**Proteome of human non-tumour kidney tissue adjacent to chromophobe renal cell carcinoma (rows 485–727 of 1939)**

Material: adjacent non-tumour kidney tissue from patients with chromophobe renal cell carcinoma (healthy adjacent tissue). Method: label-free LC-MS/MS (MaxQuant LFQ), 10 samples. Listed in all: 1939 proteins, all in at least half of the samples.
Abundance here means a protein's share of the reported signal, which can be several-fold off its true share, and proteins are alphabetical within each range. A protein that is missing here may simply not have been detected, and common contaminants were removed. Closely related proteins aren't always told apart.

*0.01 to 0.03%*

| gene | protein name |
| --- | --- |
| A1BG | Alpha-1B-glycoprotein |
| AASS | Alpha-aminoadipic semialdehyde synthase, mitochondrial |
| ABHD10 | Palmitoyl-protein thioesterase ABHD10, mitochondrial |
| ACE | Angiotensin-converting enzyme |
| ACOX1 | Peroxisomal acyl-coenzyme A oxidase 1 |
| ACSM3 | Acyl-coenzyme A synthetase ACSM3, mitochondrial |
| ACSS1 | Acetyl-coenzyme A synthetase 2-like, mitochondrial |
| ACSS3 | Acyl-CoA synthetase short-chain family member 3, mitochondrial |
| ACY3 | N-acyl-aromatic-L-amino acid amidohydrolase (carboxylate-forming) |
| ADD1 | Alpha-adducin |
| ADD3 | Gamma-adducin |
| ADH6 | Alcohol dehydrogenase 6 |
| AFG3L2 | Mitochondrial inner membrane m-AAA protease component AFG3L2 |
| AGRN | Agrin |
| AK1 | Adenylate kinase isoenzyme 1 |
| AKAP12 | A-kinase anchor protein 12 |
| ALAD | Delta-aminolevulinic acid dehydratase |
| ALDH5A1 | Succinate-semialdehyde dehydrogenase, mitochondrial |
| ALDH8A1 | 2-aminomuconic semialdehyde dehydrogenase |
| AMACR | Alpha-methylacyl-CoA racemase |
| ANK3 | Ankyrin-3 |
| ANP32A | Acidic leucine-rich nuclear phosphoprotein 32 family member A |
| ANXA11 | Annexin A11 |
| ANXA7 | Annexin A7 |
| AOC3 | Amine oxidase [copper-containing] 3 |
| AP1B1 | AP-1 complex subunit beta-1 |
| APCS | Serum amyloid P-component |
| APEH | Acylamino-acid-releasing enzyme |
| APEX1 | DNA repair nuclease/redox regulator APEX1 |
| APOB | Apolipoprotein B-100 |
| APOC3 | Apolipoprotein C-III |
| APRT | Adenine phosphoribosyltransferase |
| AQP1 | Aquaporin-1 |
| ARF1/ARF3 | ADP-ribosylation factor 1 |
| ARF5 | ADP-ribosylation factor 5 |
| ASL | Argininosuccinate lyase |
| ASPDH | Aspartate dehydrogenase domain-containing protein |
| ASPN | Asporin |
| ATP5F1C | ATP synthase F(1) complex subunit gamma, mitochondrial |
| ATP5MF | ATP synthase F(0) complex subunit f, mitochondrial |
| ATP5MG | ATP synthase F(0) complex subunit g, mitochondrial |
| ATP6V1G1 | V-type proton ATPase subunit G 1 |
| ATP6V1H | V-type proton ATPase subunit H |
| B2M | Beta-2-microglobulin |
| B4DLN1 | Mitochondrial dicarboxylate carrier |
| BANF1 | Barrier-to-autointegration factor |
| BASP1 | Brain acid soluble protein 1 |
| BCKDHA | 2-oxoisovalerate dehydrogenase subunit alpha, mitochondrial |
| BHMT2 | S-methylmethionine--homocysteine S-methyltransferase BHMT2 |
| C9 | Complement component C9 |
| CAND1 | Cullin-associated NEDD8-dissociated protein 1 |
| CAPN2 | Calpain-2 catalytic subunit |
| CAPZA2 | F-actin-capping protein subunit alpha-2 |
| CAPZB | F-actin-capping protein subunit beta |
| CCT3 | T-complex protein 1 subunit gamma |
| CCT6A | T-complex protein 1 subunit zeta |
| CCT7 | T-complex protein 1 subunit eta |
| CCT8 | T-complex protein 1 subunit theta |
| CDC42 | Cell division control protein 42 homolog |
| CES2 | Cocaine esterase |
| CFB | Complement factor B |
| CFH | Complement factor H |
| CHCHD3 | MICOS complex subunit MIC19 |
| CLYBL | Citramalyl-CoA lyase, mitochondrial |
| CMPK1 | UMP-CMP kinase |
| CNN1 | Calponin-1 |
| COL1A2 | Collagen alpha-2(I) chain |
| COX6C | Cytochrome c oxidase subunit 6C |
| CPQ | Carboxypeptidase Q |
| CRAT | Carnitine O-acetyltransferase |
| CRIP2 | Cysteine-rich protein 2 |
| CRYM | Ketimine reductase mu-crystallin |
| CSE1L | Exportin-2 |
| CTNNB1 | Catenin beta-1 |
| CTNND1 | Catenin delta-1 |
| CTSH | Pro-cathepsin H |
| CTTN | Src substrate cortactin |
| CYB5R1 | NADH-cytochrome b5 reductase 1 |
| CYB5R3 | NADH-cytochrome b5 reductase 3 |
| CYP4A11/CYP4A22 | Cytochrome P450 4A11 |
| DDX17 | Probable ATP-dependent RNA helicase DDX17 |
| DIABLO | Diablo IAP-binding mitochondrial protein |
| DNPH1 | 5-hydroxymethyl-dUMP N-hydrolase |
| DSTN | Destrin |
| ECHDC1 | Ethylmalonyl-CoA decarboxylase |
| ECHDC2 | Enoyl-CoA hydratase domain-containing protein 2, mitochondrial |
| EEF1B2 | Elongation factor 1-beta |
| EHD1 | EH domain-containing protein 1 |
| EHD4 | EH domain-containing protein 4 |
| ERP29 | Endoplasmic reticulum resident protein 29 |
| F9 | Coagulation factor IX |
| FABP3 | Fatty acid-binding protein, heart |
| FKBP2 | Peptidyl-prolyl cis-trans isomerase FKBP2 |
| FTH1 | Ferritin heavy chain |
| FTL | Ferritin light chain |
| GCDH | Glutaryl-CoA dehydrogenase, mitochondrial |
| GGT5 | Glutathione hydrolase 5 proenzyme |
| GIPC2 | PDZ domain-containing protein GIPC2 |
| GLDC | Glycine dehydrogenase (decarboxylating), mitochondrial |
| GLO1 | Lactoylglutathione lyase |
| GLRX | Glutaredoxin-1 |
| GM2A | Ganglioside GM2 activator |
| GNAI2 | Guanine nucleotide-binding protein G(i) subunit alpha-2 |
| GNB2 | Guanine nucleotide-binding protein G(I)/G(S)/G(T) subunit beta-2 |
| GPD1L | Glycerol-3-phosphate dehydrogenase 1-like protein |
| GSTT1 | Glutathione S-transferase theta-1 |
| HBG2 | Hemoglobin subunit gamma-2 |
| HDGF | Hepatoma-derived growth factor |
| HEBP1 | Heme-binding protein 1 |
| HEXB | Beta-hexosaminidase subunit beta |
| HINT1 | Adenosine 5'-monophosphoramidase HINT1 |
| HLA-DRA | HLA class II histocompatibility antigen, DR alpha chain |
| HMGCS2 | Hydroxymethylglutaryl-CoA synthase, mitochondrial |
| HNMT | Histamine N-methyltransferase |
| HNRNPA0 | Heterogeneous nuclear ribonucleoprotein A0 |
| HNRNPC | Heterogeneous nuclear ribonucleoproteins C1/C2 |
| HNRNPH1 | Heterogeneous nuclear ribonucleoprotein H |
| HNRNPM | Heterogeneous nuclear ribonucleoprotein M |
| HRG | Histidine-rich glycoprotein |
| HSD17B4 | Peroxisomal multifunctional enzyme type 2 |
| HSPA12A | Heat shock 70 kDa protein 12A |
| HSPA4 | Heat shock 70 kDa protein 4 |
| IDH3A | Isocitrate dehydrogenase [NAD] subunit alpha, mitochondrial |
| IGHG3 | Immunoglobulin heavy constant gamma 3 |
| IGHV3OR16-9 | Immunoglobulin heavy variable 3/OR16-9 (non-functional) |
| ITGB1 | Integrin beta-1 |
| ITIH1 | Inter-alpha-trypsin inhibitor heavy chain H1 |
| ITIH4 | Inter-alpha-trypsin inhibitor heavy chain H4 |
| KRT7 | Keratin, type II cytoskeletal 7 |
| KTN1 | Kinectin |
| LAMC1 | Laminin subunit gamma-1 |
| LAMP1 | Lysosome-associated membrane glycoprotein 1 |
| LASP1 | LIM and SH3 domain protein 1 |
| LDHD | Probable D-lactate dehydrogenase, mitochondrial |
| LETM1 | Mitochondrial proton/calcium exchanger protein |
| LMNB2 | Lamin-B2 |
| MACROH2A1 | Core histone macro-H2A.1 |
| MAPT | Microtubule-associated protein tau |
| MARCKS | Myristoylated alanine-rich C-kinase substrate |
| MAT2A | S-adenosylmethionine synthase isoform type-2 |
| MATR3 | Matrin-3 |
| MGST3 | Glutathione S-transferase 3, mitochondrial |
| MIOX | Inositol oxygenase |
| MTAP | S-methyl-5'-thioadenosine phosphorylase |
| MTCH2 | Mitochondrial carrier homolog 2 |
| MTX2 | Metaxin-2 |
| MYL9 | Myosin regulatory light polypeptide 9 |
| MYLK | Myosin light chain kinase, smooth muscle |
| MYO6 | Unconventional myosin-VI |
| NAPA | Alpha-soluble NSF attachment protein |
| NAT8 | N-acetyltransferase 8 |
| NDUFA10 | NADH dehydrogenase [ubiquinone] 1 alpha subcomplex subunit 10, mitochondrial |
| NDUFA8 | NADH dehydrogenase [ubiquinone] 1 alpha subcomplex subunit 8 |
| NDUFAB1 | Acyl carrier protein, mitochondrial |
| NDUFB10 | NADH dehydrogenase [ubiquinone] 1 beta subcomplex subunit 10 |
| NDUFB9 | NADH dehydrogenase [ubiquinone] 1 beta subcomplex subunit 9 |
| NDUFS4 | NADH dehydrogenase [ubiquinone] iron-sulfur protein 4, mitochondrial |
| NID1 | Nidogen-1 |
| NPEPPS | Puromycin-sensitive aminopeptidase |
| OGN | Mimecan |
| ORM2 | Alpha-1-acid glycoprotein 2 |
| OXCT1 | Succinyl-CoA:3-ketoacid coenzyme A transferase 1, mitochondrial |
| PACSIN2 | Protein kinase C and casein kinase substrate in neurons protein 2 |
| PCBD1 | Pterin-4-alpha-carbinolamine dehydratase |
| PCBP2 | Poly(rC)-binding protein 2 |
| PCYOX1 | Prenylcysteine oxidase 1 |
| PDLIM2 | PDZ and LIM domain protein 2 |
| PDLIM5 | PDZ and LIM domain protein 5 |
| PFKL | ATP-dependent 6-phosphofructokinase, liver type |
| PGD | 6-phosphogluconate dehydrogenase, decarboxylating |
| PGLS | 6-phosphogluconolactonase |
| PLG | Plasminogen |
| PODXL | Podocalyxin |
| PPIB | Peptidyl-prolyl cis-trans isomerase B |
| PRKAR2A | cAMP-dependent protein kinase type II-alpha regulatory subunit |
| PRODH2 | Hydroxyproline dehydrogenase |
| PSMA1 | Proteasome subunit alpha type-1 |
| PSMA6 | Proteasome subunit alpha type-6 |
| PSMA7 | Proteasome subunit alpha type-7 |
| PSMD4 | 26S proteasome non-ATPase regulatory subunit 4 |
| PTBP1 | Polypyrimidine tract-binding protein 1 |
| PTER | N-acetyltaurine hydrolase |
| PTGES3 | Prostaglandin E synthase 3 |
| PYGB | Glycogen phosphorylase, brain form |
| QPRT | Nicotinate-nucleotide pyrophosphorylase [carboxylating] |
| RAB14 | Ras-related protein Rab-14 |
| RAB5C | Ras-related protein Rab-5C |
| RAB7A | Ras-related protein Rab-7a |
| RAC1/RAC3 | Ras-related C3 botulinum toxin substrate 1 |
| RACK1 | Small ribosomal subunit protein RACK1 |
| RBP5 | Retinol-binding protein 5 |
| RHOA/RHOC | Transforming protein RhoA |
| RPLP0/RPLP0P6 | Large ribosomal subunit protein uL10 |
| RPN1 | Dolichyl-diphosphooligosaccharide--protein glycosyltransferase subunit 1 |
| RPS12 | Small ribosomal subunit protein eS12 |
| RPS3 | Small ribosomal subunit protein uS3 |
| RPSA | Small ribosomal subunit protein uS2 |
| RRBP1 | Ribosome-binding protein 1 |
| RTCB | RNA-splicing ligase RtcB homolog |
| RTN4 | Reticulon-4 |
| S100A11 | Protein S100-A11 |
| S100A9 | Protein S100-A9 |
| SARDH | Sarcosine dehydrogenase, mitochondrial |
| SCIN | Scinderin |
| SEPTIN11 | Septin-11 |
| SEPTIN2 | Septin-2 |
| SEPTIN7 | Septin-7 |
| SERPINB6 | Serpin B6 |
| SERPINF1 | Pigment epithelium-derived factor |
| SERPING1 | Plasma protease C1 inhibitor |
| SET/SETSIP | Protein SET |
| SFXN2 | Sideroflexin-2 |
| SIAE | Sialate O-acetylesterase |
| SLC25A11 | Mitochondrial 2-oxoglutarate/malate carrier protein |
| SLC4A1 | Band 3 anion transport protein |
| SLC5A12 | Sodium-coupled monocarboxylate transporter 2 |
| SNX3 | Sorting nexin-3 |
| SPR | Sepiapterin reductase |
| SQOR | Sulfide:quinone oxidoreductase, mitochondrial |
| SRI | Sorcin |
| SSB | Lupus La protein |
| STIP1 | Stress-induced-phosphoprotein 1 |
| STOML2 | Stomatin-like protein 2, mitochondrial |
| THY1 | Thy-1 membrane glycoprotein |
| TMT1A | Thiol S-methyltransferase TMT1A |
| TPM4 | Tropomyosin alpha-4 chain |
| TRAP1 | Heat shock protein 75 kDa, mitochondrial |
| TTC38 | Tetratricopeptide repeat protein 38 |
| TUBA1C | Tubulin alpha-1C chain |
| TXNDC17 | Thioredoxin domain-containing protein 17 |
| UBE2L3/UBE2L5 | Ubiquitin-conjugating enzyme E2 L3 |
| UBE2N/UBE2NL | Ubiquitin-conjugating enzyme E2 N |
| UBE2V1 | Ubiquitin-conjugating enzyme E2 variant 1 |
| UCHL1 | Ubiquitin carboxyl-terminal hydrolase isozyme L1 |
| UGDH | UDP-glucose 6-dehydrogenase |
| UGP2 | UTP--glucose-1-phosphate uridylyltransferase |
| UQCRQ | Cytochrome b-c1 complex subunit 8 |
| VDAC3 | Non-selective voltage-gated ion channel VDAC3 |
| VPS35 | Vacuolar protein sorting-associated protein 35 |
| XPNPEP2 | Xaa-Pro aminopeptidase 2 |
| XRCC5 | X-ray repair cross-complementing protein 5 |
| XRCC6 | X-ray repair cross-complementing protein 6 |
| YWHAG | 14-3-3 protein gamma |